Toxoplasma gondii TGGT1_205700 peptidylprolyl isomerase

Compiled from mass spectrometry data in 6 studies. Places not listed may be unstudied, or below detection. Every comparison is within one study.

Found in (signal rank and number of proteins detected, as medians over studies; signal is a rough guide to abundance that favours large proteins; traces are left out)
  cultured cells	no. 51 of 2600 (1 study)
  tachyzoites	no. 120 of 4400 (3 studies, 33 to 330)

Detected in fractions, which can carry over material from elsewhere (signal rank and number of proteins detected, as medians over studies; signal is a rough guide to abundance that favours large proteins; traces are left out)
  tachyzoites, secreted proteins	no. 34 of 610 (1 study)
  tachyzoites, vesicle-depleted supernatant	no. 51 of 510 (1 study)

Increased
  cultured human cells; Toxoplasma gondii infection vs uninfected: quantified only in infected (n=6)